6-hydroxymethyl-7,8-dihydropterin pyrophosphokinase/dihydropteroate synthase (FTN_0819) in Francisella tularensis

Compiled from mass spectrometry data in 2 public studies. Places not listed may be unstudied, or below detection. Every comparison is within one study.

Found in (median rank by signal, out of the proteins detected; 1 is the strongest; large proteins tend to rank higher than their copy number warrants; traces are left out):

  cultured cells	#620 of 1300 (1 study)

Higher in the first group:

  membrane-enriched fraction of Francisella tularensis subsp. novicida U112 cultures | lpxD1 null mutant vs wild type, both at 18 °C | 2.2× (n=3)
  membrane-enriched fraction of Francisella tularensis subsp. novicida U112 cultures | lpxD1 null mutant vs wild type, both at 21 °C | 2.1× (n=3)